ELOB, Elongin B in Equus caballus

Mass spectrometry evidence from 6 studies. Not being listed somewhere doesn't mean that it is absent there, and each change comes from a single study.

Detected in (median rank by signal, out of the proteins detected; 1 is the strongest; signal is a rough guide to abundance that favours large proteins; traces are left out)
* left ventricle	#570 of 2700 (1 study)
* left atrium	#580 of 2800 (2 studies, 500 to 660)
* right atrium	#640 of 3000 (1 study)
* yolk sac fluid	#460 of 660 (1 study)
* myofibroblasts	#1000 of 3200 (1 study)
* superficial digital flexor tendon	#1800 of 4600 (1 study)
* articular cartilage	#1700 of 3000 (1 study)
* deep digital flexor tendon	#1900 of 3900 (1 study)
* common digital extensor tendon	#2000 of 3800 (1 study)